**Metabolites identified in uninoculated alfalfa (Medicago sativa) silage**

Alfalfa was mown at full flowering, chopped and sprayed with water only, then wrapped in plastic-film bales and ensiled for 30 days. It served as the control for silage inoculated with the homofermentative lactic acid bacterium Lactiplantibacillus plantarum. Silage sampled on opening was freeze-dried, extracted in methanol, acetonitrile and water, and analysed by untargeted LC-MS/MS in both ion modes. Compounds were named by matching fragment spectra to libraries, so the list covers only a small, non-quantitative part of the silage's metabolites.

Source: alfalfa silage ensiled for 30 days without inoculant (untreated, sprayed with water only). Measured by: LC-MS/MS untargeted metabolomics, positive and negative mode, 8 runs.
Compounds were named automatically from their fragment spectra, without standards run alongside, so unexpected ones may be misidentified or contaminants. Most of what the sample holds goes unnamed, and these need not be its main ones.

Pantothenic acid: seen in 8 of 8 runs; Tetrahydroharman-3-carboxylic acid: seen in 8 of 8 runs; Phenylalanine: seen in 7 of 8 runs; N-Acetyltryptophan: seen in 6 of 8 runs; Valylphenylalanine: seen in 5 of 8 runs; 11-Oxo-alpha-amyrin: seen in 4 of 8 runs; Aspartic acid: seen in 4 of 8 runs; Azelaic acid: seen in 4 of 8 runs; Cadaverine: seen in 4 of 8 runs; Dihydroactinidiolide: seen in 4 of 8 runs; Histamine: seen in 4 of 8 runs; Loliolide: seen in 4 of 8 runs; Meglutol: seen in 4 of 8 runs; N-Acetylmethionine: seen in 4 of 8 runs; N-Acetylphenylalanine: seen in 4 of 8 runs; N-Lactoyl-phenylalanine: seen in 4 of 8 runs; N-Lactoyl-valine: seen in 4 of 8 runs; N6,N6,N6-Trimethyllysine: seen in 4 of 8 runs; Phenylalanylvaline: seen in 4 of 8 runs; Proline: seen in 4 of 8 runs; Riboflavin: seen in 4 of 8 runs; Sebacic acid: seen in 4 of 8 runs; Sinapic acid: seen in 4 of 8 runs; Soyaspongenol C: seen in 4 of 8 runs; Suberic acid: seen in 4 of 8 runs; Syringic acid: seen in 4 of 8 runs; Tryptophan: seen in 4 of 8 runs.
Tyrosyl-proline: seen in 4 of 8 runs; Val-Pro-Pro: seen in 4 of 8 runs; Val-Trp: seen in 4 of 8 runs; Valylproline: seen in 4 of 8 runs; Vicenin 2: seen in 4 of 8 runs; Glycyl-phenylalanine: seen in 3 of 8 runs; Tricarballylic acid: seen in 3 of 8 runs; 3-Phenyllactic acid: seen in 2 of 8 runs; Cryptochlorogenic acid: seen in 2 of 8 runs; Feruloyltyramine: seen in 2 of 8 runs; Histidine: seen in 2 of 8 runs; Hydroxyphenyllactic acid: seen in 2 of 8 runs; Isoschaftoside: seen in 2 of 8 runs; S-Methylmethionine: seen in 2 of 8 runs; Val-Tyr: seen in 2 of 8 runs.

Free amino acids, N-acetyl and N-lactoyl amino acids and many short peptides fit the breakdown of plant protein during ensiling. The biogenic amines cadaverine and histamine come from microbial decarboxylation of lysine and histidine, and 3-phenyllactic acid is a typical product of lactic acid bacteria. Plant-derived compounds include sinapic and syringic acids, the flavone C-glycosides vicenin 2 and isoschaftoside, and the carotenoid breakdown products loliolide and dihydroactinidiolide.